# IGHG1, Immunoglobulin heavy constant gamma 1 in Homo sapiens (entries 1 to 188 of 377)

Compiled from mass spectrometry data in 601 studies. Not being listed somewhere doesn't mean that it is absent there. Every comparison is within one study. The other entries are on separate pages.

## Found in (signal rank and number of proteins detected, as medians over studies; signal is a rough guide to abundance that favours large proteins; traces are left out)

  bronchoalveolar lavage fluid; #2 of 1800 (3 studies, 2 to 23)
  dermal interstitial fluid; #2 of 1300 (1 study)
  gingival crevicular fluid (Homo sapiens with microbial community); #3 of 2500 (1 study)
  gingival crevicular fluid; #2 of 880 (1 study)
  metastatic pancreatic ductal adenocarcinoma tumor; #8 of 7000 (1 study)
  surgical drain fluid; #4 of 1700 (1 study)
  drain fluid; #4 of 1500 (1 study)
  nasal secretions; #4 of 1400 (1 study)
  synovial fluid; #2 of 310 (3 studies, 2 to 3)
  mural thrombus; #5 of 1700 (1 study)
  olfactory mucosa; #7 of 3300 (1 study)
  aqueous humor; #4 of 740 (6 studies, 3 to 9)
  femoral artery; #8 of 3600 (1 study)
  pancreatic tumor; #10 of 5100 (4 studies, 6 to 87)
  seroma fluid; #2 of 210 (1 study)
  paraganglioma; #9 of 3500 (1 study)
  colon submucosa/wall; #9 of 3000 (1 study)
  blood plasma; #3 of 270 (54 studies, middle half 2 to 6)
  ovary; #11 of 3600 (2 studies, 3 to 19)
  sonicate fluid; #8 of 1900 (2 studies, 5 to 11)
  blood serum; #3 of 230 (28 studies, middle half 2 to 5)
  right atrial appendage; #13 of 3900 (1 study)
  subcutaneous adipose tissue; #13 of 3900 (3 studies, 11 to 29)
  carotid atherosclerotic plaque; #14 of 4400 (1 study)
  uterine fluid; #11 of 2400 (1 study)
  pleura; #17 of 5500 (1 study)
  lung tumor; #18 of 5700 (4 studies, 7 to 1800)
  abdominal aorta; #6 of 600 (1 study)
  ovarian tumor; #21 of 7300 (3 studies, 7 to 52)
  pancreatic tumor stroma; #11 of 1900 (1 study)
  colorectal tumor; #16 of 4000 (5 studies, 8 to 160)
  anus; #13 of 2600 (1 study)
  upper respiratory tract swabs (Homo sapiens with Severe acute respiratory syndrome coronavirus 2); #9 of 1200 (1 study)
  dental pulp; #8 of 870 (1 study)
  cerebrospinal fluid; #7 of 650 (27 studies, middle half 5 to 10)
  oral squamous cell carcinoma; #19 of 4600 (1 study)
  gingiva; #11 of 1400 (1 study)
  colon mucosa; #18 of 3700 (4 studies, 11 to 1900)
  urine; #8 of 670 (15 studies, middle half 6 to 16)
  thoracic aorta; #27 of 6800 (1 study)
  distal colon; #13 of 1600 (1 study)
  urinary bladder; #18 of 3100 (2 studies, 7 to 30)
  skin; #16 of 2000 (11 studies, middle half 12 to 28)
  ovarian carcinoma; #24 of 4400 (1 study)
  infrarenal aorta; #18 of 2300 (1 study)
  melanoma; #26 of 4800 (1 study)
  prostate; #20 of 2500 (5 studies, 14 to 76)
  visceral adipose tissue; #19 of 2300 (3 studies, 11 to 990)
  ocular surface; #16 of 1600 (1 study)
  mitral valve; #22 of 3000 (1 study)
  oral squamous cell carcinoma tissue; #17 of 1700 (1 study)
  proximal colon; #17 of 1600 (1 study)
  tonsil; #27 of 3600 (2 studies, 8 to 46)
  ileum; #27 of 3500 (1 study)
  blood; #14 of 950 (3 studies, 10 to 69)
  adrenal medulla; #23 of 2400 (1 study)
  seminal vesicle; #20 of 1800 (1 study)
  vertebral bone marrow; #13 of 760 (1 study)
  mammary gland; #15 of 950 (1 study)
  kidney; #24 of 2500 (8 studies, middle half 14 to 150)
  thyroid gland; #26 of 2700 (2 studies, 15 to 37)
  saliva (microbial community with Homo sapiens); #17 of 1100 (1 study)
  lung; #26 of 2500 (9 studies, middle half 17 to 70)
  bile duct; #28 of 2800 (2 studies, 26 to 30)
  peritoneum; #10 of 320 (1 study)
  epithelium overlying fibroblastic foci; #28 of 2500 (1 study)
  placenta; #26 of 2100 (2 studies, 16 to 35)
  pancreatic tumor epithelium; #32 of 3200 (1 study)
  jejunal mucosa; #46 of 6400 (1 study)
  fibroblastic foci; #26 of 2000 (2 studies, 24 to 29)
  colon; #29 of 2300 (7 studies, 7 to 57)
  breast; #27 of 1900 (5 studies, 4 to 59)
  glomerulus; #27 of 1800 (3 studies, 14 to 75)
  uterosacral ligament; #19 of 870 (1 study)
  trigeminal ganglion; #31 of 2300 (1 study)
  thrombus; #23 of 1200 (1 study)
  peripheral nerve; #14 of 450 (1 study)
  temporal artery; #43 of 4200 (1 study)
  platelet-rich fibrin; #9 of 180 (1 study)
  appendix; #30 of 2000 (1 study)
  feces; #17 of 610 (1 study)
  amniotic fluid cells; #29 of 1800 (3 studies, 18 to 1100)
  skull; #45 of 4200 (2 studies, 17 to 73)
  pelvis; #53 of 5400 (1 study)
  tear fluid; #38 of 2700 (6 studies, 8 to 160)
  skull bone marrow; #48 of 4300 (1 study)
  synovial membrane; #63 of 7000 (1 study)
  arterial media; #20 of 670 (1 study)
  colon goblet cells; #64 of 6800 (1 study)
  myocardium; #42 of 2800 (1 study)
  thyroid; #36 of 2100 (2 studies, 15 to 57)
  kidney tubulointerstitium; #67 of 6800 (1 study)
  ascending colon; #40 of 2300 (1 study)
  melanoma tumor; #44 of 2700 (1 study)
  adrenal gland; #68 of 6300 (3 studies, 15 to 93)
  saliva; #20 of 520 (13 studies, middle half 10 to 28)
  occipital artery; #57 of 4200 (1 study)
  honeycomb cyst airway; #55 of 3500 (1 study)
  left ventricle myocardium; #48 of 2700 (1 study)
  semen; #25 of 720 (1 study)
  terminal ileum; #37 of 1500 (1 study)
  vertebra; #73 of 5700 (1 study)
  high-grade glioma; #57 of 3500 (2 studies, 40 to 74)
  mature scar; #37 of 1400 (1 study)
  inner limiting membrane; #26 of 670 (1 study)
  left atrial appendage; #47 of 2200 (1 study)
  right ventricle myocardium; #54 of 2600 (1 study)
  gastric tumor stroma; #43 of 1500 (1 study)
  vertebra bone marrow; #83 of 5400 (1 study)
  brainstem; #72 of 4000 (1 study)
  glioblastoma; #48 of 1800 (3 studies, 12 to 120)
  muscle-tendon tissue; #63 of 3000 (1 study)
  outer annulus fibrosus; #46 of 1500 (1 study)
  breast milk; #26 of 460 (1 study)
  left ventricle; #88 of 5300 (4 studies, 41 to 150)
  sputum; #46 of 1400 (4 studies, 15 to 210)
  breast tumor; #72 of 3200 (9 studies, middle half 39 to 100)
  lung alveoli; #54 of 1700 (1 study)
  dental plaque (microbial community with Homo sapiens); #66 of 2500 (1 study)
  breast lobules; #40 of 900 (1 study)
  alveoli; #50 of 1400 (1 study)
  amnion; #62 of 2100 (1 study)
  liver; #96 of 4800 (17 studies, middle half 57 to 160)
  endometrium; #89 of 4000 (1 study)
  esophagus; #67 of 2100 (5 studies, 43 to 120)
  vestibular schwannoma; #34 of 530 (1 study)
  esophageal epithelium; #74 of 2500 (1 study)
  epiretinal membrane; #51 of 1200 (1 study)
  medulloblastoma; #150 of 8200 (1 study)
  heart; #77 of 2000 (3 studies, 57 to 90)
  medulloblastoma tumor; #160 of 8300 (1 study)
  skeletal muscle; #88 of 2600 (12 studies, middle half 67 to 120)
  pancreatic neuroendocrine neoplasm; #150 of 7000 (1 study)
  nasopharyngeal swab (Homo sapiens with Severe acute respiratory syndrome coronavirus 2); #18 of 100 (1 study)
  tear fluid and conjunctival cells; #63 of 1100 (1 study)
  colorectal adenoma; #140 of 5200 (2 studies, 71 to 210)
  vertebral bone; #38 of 360 (1 study)
  type 2 skeletal muscle fibers; #88 of 1900 (1 study)
  type 1 skeletal muscle fibers; #89 of 1900 (1 study)
  brain; #140 of 4500 (4 studies, 26 to 520)
  glomeruli; #76 of 1200 (4 studies, 19 to 120)
  skeletal muscle fibers; #110 of 2200 (7 studies, 55 to 250)
  epidermis; #110 of 2300 (3 studies, 56 to 1300)
  meningioma; #54 of 450 (1 study)
  soleus muscle; #180 of 4700 (2 studies, 69 to 280)
  lung airway cells; #100 of 1500 (1 study)
  dentin; #30 of 120 (1 study)
  heart left ventricle; #180 of 4300 (4 studies, 82 to 460)
  gastric tumor tissue immune cells; #120 of 1600 (1 study)
  glioblastoma tumor; #170 of 3100 (1 study)
  kidney tubules; #210 of 5000 (1 study)
  olfactory bulb; #170 of 3000 (2 studies, 55 to 290)
  substantia nigra; #220 of 4800 (3 studies, 120 to 520)
  ileal surface epithelium; #100 of 1100 (1 study)
  gastric tumor tissue; #120 of 1500 (1 study)
  inner annulus fibrosus; #100 of 970 (1 study)
  nucleus pulposus; #70 of 450 (2 studies, 24 to 120)
  NP/inner annulus fibrosus; #100 of 990 (1 study)
  intervertebral disc; #35 of 110 (1 study)
  small airway; #180 of 2600 (1 study)
  sensorimotor cortex; #200 of 3200 (1 study)
  rectal cancer; #220 of 4000 (1 study)
  palmar fascia; #45 of 160 (1 study)
  pelvis bone marrow; #260 of 5500 (1 study)
  blood plasma (Homo sapiens with Severe acute respiratory syndrome coronavirus 2); #62 of 290 (1 study)
  kidney cortex; #160 of 2000 (2 studies, 82 to 250)
  sweat; #120 of 920 (2 studies)
  intestine; #190 of 2400 (2 studies, 12 to 360)
  tumor; #300 of 6200 (1 study)
  middle temporal gyrus; #230 of 3200 (1 study)
  spleen; #230 of 3200 (1 study)
  platelets; #230 of 3100 (5 studies, 110 to 760)
  skeletal muscle interstitial fluid; #83 of 380 (1 study)
  infected red blood cells (Plasmodium falciparum with Homo sapiens); #190 of 1900 (1 study)
  Burkitt lymphoma tumor; #300 of 4900 (1 study)
  cerebellar cortex; #170 of 1500 (1 study)
  stool; #88 of 370 (1 study)
  red blood cells; #100 of 480 (4 studies, 19 to 320)
  white matter; #240 of 2600 (5 studies, 80 to 520)
  dermis; #240 of 2500 (2 studies, 20 to 460)
  pancreas; #270 of 3300 (4 studies, 24 to 890)
  exocrine pancreas; #390 of 6700 (1 study)
  frontal cortex; #290 of 3500 (6 studies, 110 to 670)
  amygdala; #200 of 1700 (1 study)
  cerebellum; #320 of 3700 (4 studies, 78 to 350)
  dorsolateral prefrontal cortex; #290 of 2800 (1 study)
  hippocampus; #320 of 3000 (2 studies, 240 to 400)
  medulla oblongata; #320 of 2900 (1 study)